Rps6-ps4 (40S ribosomal protein S6) in Mus musculus

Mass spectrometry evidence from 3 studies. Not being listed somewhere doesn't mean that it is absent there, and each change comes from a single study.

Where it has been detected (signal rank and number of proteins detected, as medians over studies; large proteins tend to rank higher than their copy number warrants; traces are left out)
  Hepa 1-6 cells: no. 57 of 4500 (1 study)
  ML-1 cells: no. 510 of 7000 (1 study)

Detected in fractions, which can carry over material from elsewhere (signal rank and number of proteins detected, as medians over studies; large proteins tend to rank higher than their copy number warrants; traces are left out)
  MH-S cells, extracellular vesicles: no. 140 of 4300 (1 study)